**PA14_46780 3-dmu-9_3-mt domain-containing protein in Pseudomonas aeruginosa [A0A0H2Z8L2]**

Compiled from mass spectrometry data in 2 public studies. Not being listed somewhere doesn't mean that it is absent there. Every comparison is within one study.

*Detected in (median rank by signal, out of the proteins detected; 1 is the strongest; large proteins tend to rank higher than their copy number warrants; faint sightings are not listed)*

• pellicle biofilm	no. 250 of 1800 (1 study)
• cultured cells	no. 1500 of 3300 (2 studies, 1200 to 1900)

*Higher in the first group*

• Pseudomonas aeruginosa UCBPP-PA14 cells in MOPS minimal medium; 24 h carbon starvation (after nitrogen starvation) vs 48 h nitrogen starvation: 2× (n=4)

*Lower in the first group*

• Pseudomonas aeruginosa UCBPP-PA14 cells in MOPS minimal medium; nutrient-replete growth vs 48 h nitrogen starvation: 4.6× (n=4)